Title: M0UKN4 (NADH-cytochrome b5 reductase) in Hordeum vulgare

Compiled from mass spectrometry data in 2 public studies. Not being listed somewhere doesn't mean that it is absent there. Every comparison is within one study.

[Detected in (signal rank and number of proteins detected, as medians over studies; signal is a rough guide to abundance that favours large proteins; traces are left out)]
- root [#480 of 1900 (1 study)]
- shoot [#620 of 1800 (1 study)]
- root tip [#1500 of 3900 (1 study)]